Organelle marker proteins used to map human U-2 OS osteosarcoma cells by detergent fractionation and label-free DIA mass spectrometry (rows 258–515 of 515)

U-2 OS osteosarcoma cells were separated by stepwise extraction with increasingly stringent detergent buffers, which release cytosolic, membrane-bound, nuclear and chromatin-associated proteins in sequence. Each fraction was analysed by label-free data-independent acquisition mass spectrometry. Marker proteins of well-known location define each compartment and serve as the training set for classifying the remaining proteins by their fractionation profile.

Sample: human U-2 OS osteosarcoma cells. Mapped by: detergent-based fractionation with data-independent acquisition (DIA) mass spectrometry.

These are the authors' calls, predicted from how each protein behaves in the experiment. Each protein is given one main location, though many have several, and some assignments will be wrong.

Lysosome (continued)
- N-acetylglucosamine-6-sulfatase (GNS)
- Beta-hexosaminidase subunit beta (HEXB)
- Lysosome-associated membrane glycoprotein 1 (LAMP1)
- Ragulator complex protein LAMTOR5 (LAMTOR5)
- Lysosomal alpha-mannosidase (MAN2B1)
- Alpha-N-acetylgalactosaminidase (NAGA)
- NPC intracellular cholesterol transporter 2 (NPC2)
- Lysosomal phospholipase A and acyltransferase (PLA2G15)
- Putative phospholipase B-like 2 (PLBD2)
- 5'-3' exonuclease PLD3 (PLD3)
- Palmitoyl-protein thioesterase 1 (PPT1)
- Lysosomal Pro-X carboxypeptidase (PRCP)
- Ribonuclease T2 (RNASET2)
- Lysosome membrane protein 2 (SCARB2)
- Retinoid-inducible serine carboxypeptidase (SCPEP1)	UniProt's location: secreted
- V-type proton ATPase 116 kDa subunit a 3 (TCIRG1)
- Tripeptidyl-peptidase 1 (TPP1)

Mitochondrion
- Alanine--tRNA ligase, mitochondrial (AARS2)
- Palmitoyl-protein thioesterase ABHD10, mitochondrial (ABHD10)
- 3-ketoacyl-CoA thiolase, mitochondrial (ACAA2)
- Complex I assembly factor ACAD9, mitochondrial (ACAD9)
- Short/branched chain specific acyl-CoA dehydrogenase, mitochondrial (ACADSB)
- Acetyl-CoA acetyltransferase, mitochondrial (ACAT1)
- Aconitate hydratase, mitochondrial (ACO2)
- Mitochondrial inner membrane m-AAA protease component AFG3L2 (AFG3L2)
- Acylglycerol kinase, mitochondrial (AGK)
- Aldehyde dehydrogenase, mitochondrial (ALDH2)
- Delta-1-pyrroline-5-carboxylate dehydrogenase, mitochondrial (ALDH4A1)
- MICOS complex subunit MIC27 (APOOL)
- ATP synthase F(1) complex subunit alpha, mitochondrial (ATP5F1A)
- ATP synthase F(1) complex subunit beta, mitochondrial (ATP5F1B)
- ATP synthase peripheral stalk subunit b, mitochondrial (ATP5PB)
- CDGSH iron-sulfur domain-containing protein 1 (CISD1)
- ATP-dependent Clp protease proteolytic subunit, mitochondrial (CLPP)
- ATP-dependent clpX-like chaperone, mitochondrial (CLPX)
- Cytochrome c oxidase assembly factor 3 homolog, mitochondrial (COA3)
- Cytochrome c oxidase subunit 4 isoform 1, mitochondrial (COX4I1)
- Cytochrome c oxidase subunit 5A, mitochondrial (COX5A)
- Citrate synthase, mitochondrial (CS)
- Small ribosomal subunit protein mS29 (DAP3)
- Aspartate--tRNA ligase, mitochondrial (DARS2)
- Lipoamide acyltransferase component of branched-chain alpha-keto acid dehydrogenase complex, mitochondrial (DBT)
- Dihydrolipoyllysine-residue acetyltransferase component of pyruvate dehydrogenase complex, mitochondrial (DLAT)
- Dihydrolipoyl dehydrogenase, mitochondrial (DLD)
- Dihydrolipoyllysine-residue succinyltransferase component of 2-oxoglutarate dehydrogenase complex, mitochondrial (DLST)
- Nondiscriminating glutamyl-tRNA synthetase EARS2, mitochondrial (EARS2)
- Enoyl-CoA hydratase, mitochondrial (ECHS1)
- Enoyl-CoA delta isomerase 1, mitochondrial (ECI1)
- Electron transfer flavoprotein subunit alpha, mitochondrial (ETFA)
- Electron transfer flavoprotein subunit beta (ETFB)
- Elongation factor G, mitochondrial (GFM1)
- Glutamate dehydrogenase 1, mitochondrial (GLUD1)
- Aspartate aminotransferase, mitochondrial (GOT2)
- Hydroxyacyl-coenzyme A dehydrogenase, mitochondrial (HADH)
- Trifunctional enzyme subunit alpha, mitochondrial (HADHA)
- 3-hydroxyisobutyryl-CoA hydrolase, mitochondrial (HIBCH)
- Adenosine 5'-monophosphoramidase HINT2 (HINT2)
- 10 kDa heat shock protein, mitochondrial (HSPE1)
- Isoleucine--tRNA ligase, mitochondrial (IARS2)
- Isocitrate dehydrogenase [NAD] subunit beta, mitochondrial (IDH3B)
- Isovaleryl-CoA dehydrogenase, mitochondrial (IVD)
- Serine beta-lactamase-like protein LACTB, mitochondrial (LACTB)
- Mitochondrial proton/calcium exchanger protein (LETM1)
- Lon protease homolog, mitochondrial (LONP1)
- Calcium uniporter protein, mitochondrial (MCU)
- Malate dehydrogenase, mitochondrial (MDH2)
- NAD-dependent malic enzyme, mitochondrial (ME2)
- Methylmalonyl-CoA mutase, mitochondrial (MMUT)
- Large ribosomal subunit protein uL15m (MRPL15)
- Large ribosomal subunit protein bL17m (MRPL17)
- Large ribosomal subunit protein uL22m (MRPL22)
- Large ribosomal subunit protein uL24m (MRPL24)
- Large ribosomal subunit protein uL3m (MRPL3)
- Large ribosomal subunit protein mL37 (MRPL37)
- Large ribosomal subunit protein mL38 (MRPL38)
- Large ribosomal subunit protein mL46 (MRPL46)
- Large ribosomal subunit protein mL48 (MRPL48)
- Large ribosomal subunit protein mL62 (MRPL58)
- Small ribosomal subunit protein uS11m (MRPS11)
- Small ribosomal subunit protein mS22 (MRPS22)
- Large ribosomal subunit protein mL65 (MRPS30)
- Small ribosomal subunit protein uS5m (MRPS5)
- NAD kinase 2, mitochondrial (NADK2)
- Asparaginyl-tRNA synthetase (NARS2)
- NADH dehydrogenase [ubiquinone] 1 alpha subcomplex subunit 10, mitochondrial (NDUFA10)
- NADH dehydrogenase [ubiquinone] 1 alpha subcomplex subunit 9, mitochondrial (NDUFA9)
- NADH dehydrogenase [ubiquinone] 1 alpha subcomplex assembly factor 2 (NDUFAF2)
- NADH dehydrogenase [ubiquinone] flavoprotein 2, mitochondrial (NDUFV2)
- NAD(P) transhydrogenase, mitochondrial (NNT)
- Ornithine aminotransferase, mitochondrial (OAT)
- 2-oxoglutarate dehydrogenase complex component E1 (OGDH)
- Mitochondrial inner membrane protein OXA1L (OXA1L)
- Pyruvate dehydrogenase E1 component subunit alpha, somatic form, mitochondrial (PDHA1)
- Pyruvate dehydrogenase E1 component subunit beta, mitochondrial (PDHB)
- Pyruvate dehydrogenase protein X component, mitochondrial (PDHX)
- Pyruvate dehydrogenase phosphatase regulatory subunit, mitochondrial (PDPR)
- Mitochondrial-processing peptidase subunit alpha (PMPCA)
- Mitochondrial-processing peptidase subunit beta (PMPCB)
- Peptidyl-prolyl cis-trans isomerase F, mitochondrial (PPIF)
- Mitochondrial ribonuclease P catalytic subunit (PRORP)
- Serine--tRNA ligase, mitochondrial (SARS2)
- Succinate dehydrogenase [ubiquinone] iron-sulfur subunit, mitochondrial (SDHB)
- Sideroflexin-3 (SFXN3)
- Tricarboxylate transport protein, mitochondrial (SLC25A1)
- Mitochondrial 2-oxoglutarate/malate carrier protein (SLC25A11)
- Electrogenic aspartate/glutamate antiporter SLC25A12, mitochondrial (SLC25A12)
- Mitochondrial glutamate carrier 1 (SLC25A22)
- Mitochondrial adenyl nucleotide antiporter SLC25A24 (SLC25A24)
- Single-stranded DNA-binding protein, mitochondrial (SSBP1)
- Succinate--CoA ligase [ADP/GDP-forming] subunit alpha, mitochondrial (SUCLG1)
- Succinate--CoA ligase [GDP-forming] subunit beta, mitochondrial (SUCLG2)
- Threonine--tRNA ligase, mitochondrial (TARS2)
- Mitochondrial import inner membrane translocase subunit Tim10 (TIMM10)
- Mitochondrial import inner membrane translocase subunit Tim13 (TIMM13)
- Mitochondrial import inner membrane translocase subunit Tim21 (TIMM21)
- Mitochondrial import inner membrane translocase subunit Tim23 (TIMM23)
- Mitochondrial import inner membrane translocase subunit Tim9 (TIMM9)
- Mitochondrial import receptor subunit TOM40 homolog (TOMM40)
- Mitochondrial import receptor subunit TOM70 (TOMM70)
- Heat shock protein 75 kDa, mitochondrial (TRAP1)
- Thiosulfate sulfurtransferase (TST)
- Cytochrome b-c1 complex subunit 1, mitochondrial (UQCRC1)
- Cytochrome b-c1 complex subunit 2, mitochondrial (UQCRC2)
- Cytochrome b-c1 complex subunit 8 (UQCRQ)
- Tryptophan--tRNA ligase, mitochondrial (WARS2)
- Tyrosine--tRNA ligase, mitochondrial (YARS2)

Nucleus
- Pre-mRNA-splicing factor SPF27 (BCAS2)
- Ribosome biogenesis protein BMS1 homolog (BMS1)
- Ribosome biogenesis protein BRX1 homolog (BRIX1)
- Protein BUD31 homolog (BUD31)
- Bystin (BYSL)
- Cleavage stimulation factor subunit 3 (CSTF3)
- Probable ATP-dependent RNA helicase DDX10 (DDX10)
- ATP-dependent RNA helicase DDX18 (DDX18)
- Nucleolar RNA helicase 2 (DDX21)
- Probable ATP-dependent RNA helicase DDX27 (DDX27)
- Probable ATP-dependent RNA helicase DDX47 (DDX47)
- Probable ATP-dependent RNA helicase DDX56 (DDX56)
- H/ACA ribonucleoprotein complex subunit DKC1 (DKC1)
- DnaJ homolog subfamily C member 17 (DNAJC17)
- DnaJ homolog subfamily C member 8 (DNAJC8)
- Probable rRNA-processing protein EBP2 (EBNA1BP2)
- Fanconi anemia group I protein (FANCI)
- pre-rRNA 2'-O-ribose RNA methyltransferase FTSJ3 (FTSJ3)
- Guanine nucleotide-binding protein-like 3 (GNL3)
- Glutamate-rich WD repeat-containing protein 1 (GRWD1)
- General transcription factor IIF subunit 1 (GTF2F1)
- General transcription factor IIF subunit 2 (GTF2F2)
- GTP-binding protein 4 (GTPBP4)
- Heterogeneous nuclear ribonucleoprotein A0 (HNRNPA0)
- Heterogeneous nuclear ribonucleoprotein M (HNRNPM)
- Heterogeneous nuclear ribonucleoprotein U (HNRNPU)
- Protein IWS1 homolog (IWS1)
- Lysine-specific histone demethylase 1A (KDM1A)
- U3 small nucleolar ribonucleoprotein protein MPP10 (MPHOSPH10)
- RNA cytidine acetyltransferase (NAT10)
- MKI67 FHA domain-interacting nucleolar phosphoprotein (NIFK)
- Nucleolar complex protein 2 homolog (NOC2L)
- Nucleolar complex protein 4 homolog (NOC4L)
- Nucleolar protein 11 (NOL11)
- Nucleolar protein 14 (NOP14)
- Nucleolar protein 56 (NOP56)
- Nucleolar protein 58 (NOP58)
- PHD finger-like domain-containing protein 5A (PHF5A)
- DNA-directed RNA polymerase II subunit RPB1 (POLR2A)
- Ribonucleases P/MRP protein subunit POP1 (POP1)
- Peptidyl-prolyl cis-trans isomerase G (PPIG)
- Nuclear inhibitor of protein phosphatase 1 (PPP1R8)
- Polyglutamine-binding protein 1 (PQBP1)
- Proline-rich protein PRCC (PRCC)
- RNA-binding protein 28 (RBM28)
- E3 ubiquitin-protein ligase BRE1A (RNF20)
- E3 ubiquitin-protein ligase BRE1B (RNF40)
- Ribosomal RNA processing protein 1 homolog A (RRP1)
- RRP12-like protein (RRP12)
- RRP15-like protein (RRP15)
- U3 small nucleolar RNA-interacting protein 2 (RRP9)
- Ribosome biogenesis regulatory protein homolog (RRS1)
- Ribosomal L1 domain-containing protein 1 (RSL1D1)
- SR-related and CTD-associated factor 8 (SCAF8)
- Smad nuclear-interacting protein 1 (SNIP1)
- Transducin beta-like protein 3 (TBL3)
- Telomerase RNA component interacting RNase (TRIR)
- U3 small nucleolar RNA-associated protein 18 homolog (UTP18)
- WD repeat-containing protein 36 (WDR36)
- WD repeat-containing protein 43 (WDR43)

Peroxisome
- ATP-binding cassette sub-family D member 3 (ABCD3)
- Acyl-coenzyme A thioesterase 8 (ACOT8)
- Alkyldihydroxyacetonephosphate synthase, peroxisomal (AGPS)
- Peroxisomal bifunctional enzyme (EHHADH)
- Dihydroxyacetone phosphate acyltransferase (GNPAT)
- 2-hydroxyacyl-CoA lyase 1 (HACL1)
- Peroxisomal multifunctional enzyme type 2 (HSD17B4)
- Peroxisomal membrane protein 11B (PEX11B)
- Peroxisomal membrane protein PEX14 (PEX14)
- Peroxisomal biogenesis factor 3 (PEX3)
- Sterol carrier protein 2 (SCP2)

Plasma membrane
- Multidrug resistance-associated protein 1 (ABCC1)
- Disintegrin and metalloproteinase domain-containing protein 17 (ADAM17)
- Sodium/potassium-transporting ATPase subunit alpha-1 (ATP1A1)
- Plasma membrane calcium-transporting ATPase 1 (ATP2B1)
- Plasma membrane calcium-transporting ATPase 4 (ATP2B4)
- Basal cell adhesion molecule (BCAM)
- Cyclin-Y (CCNY)
- CD151 antigen (CD151)
- CD44 antigen (CD44)
- Leukocyte surface antigen CD47 (CD47)
- CD59 glycoprotein (CD59)
- Cadherin-2 (CDH2)
- Catenin beta-1 (CTNNB1)
- Desmoglein-2 (DSG2)
- Protein EFR3 homolog A (EFR3A)
- Guanine nucleotide-binding protein G(i) subunit alpha-3 (GNAI3)
- Guanine nucleotide-binding protein G(I)/G(S)/G(O) subunit gamma-12 (GNG12)
- Guanine nucleotide-binding protein G(I)/G(S)/G(O) subunit gamma-5 (GNG5)
- G protein-regulated inducer of neurite outgrowth 1 (GPRIN1)
- Paralemmin-1 (PALM)
- Plakophilin-4 (PKP4)
- Urokinase plasminogen activator surface receptor (PLAUR)
- Plexin-A1 (PLXNA1)
- Plexin-B2 (PLXNB2)
- Receptor-type tyrosine-protein phosphatase F (PTPRF)
- Poliovirus receptor (PVR)
- RELT-like protein 1 (RELL1)
- Raftlin (RFTN1)
- Rho-related GTP-binding protein RhoG (RHOG)
- Protein XRP2 (RP2)
- Neutral amino acid transporter B(0) (SLC1A5)
- Solute carrier family 2, facilitated glucose transporter member 1 (SLC2A1)
- Large neutral amino acids transporter small subunit 1 (SLC7A5)
- Synaptosomal-associated protein 23 (SNAP23)
- Palmitoyltransferase ZDHHC5 (ZDHHC5)

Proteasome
- Proteasome subunit alpha type-2 (PSMA2)
- Proteasome subunit alpha type-3 (PSMA3)
- Proteasome subunit alpha type-4 (PSMA4)
- Proteasome subunit alpha type-5 (PSMA5)
- Proteasome subunit alpha type-7 (PSMA7)
- Proteasome subunit beta type-1 (PSMB1)
- Proteasome subunit beta type-2 (PSMB2)
- Proteasome subunit beta type-3 (PSMB3)
- Proteasome subunit beta type-4 (PSMB4)
- Proteasome subunit beta type-8 (PSMB8)
- 26S proteasome regulatory subunit 4 (PSMC1)
- 26S proteasome regulatory subunit 7 (PSMC2)
- 26S proteasome regulatory subunit 6A (PSMC3)
- 26S proteasome regulatory subunit 6B (PSMC4)
- 26S proteasome regulatory subunit 8 (PSMC5)
- 26S proteasome regulatory subunit 10B (PSMC6)
- 26S proteasome non-ATPase regulatory subunit 1 (PSMD1)
- 26S proteasome non-ATPase regulatory subunit 12 (PSMD12)
- 26S proteasome non-ATPase regulatory subunit 13 (PSMD13)
- 26S proteasome non-ATPase regulatory subunit 14 (PSMD14)
- 26S proteasome non-ATPase regulatory subunit 2 (PSMD2)
- 26S proteasome non-ATPase regulatory subunit 3 (PSMD3)
- 26S proteasome non-ATPase regulatory subunit 4 (PSMD4)
- 26S proteasome non-ATPase regulatory subunit 6 (PSMD6)
- 26S proteasome non-ATPase regulatory subunit 7 (PSMD7)
- 26S proteasome non-ATPase regulatory subunit 8 (PSMD8)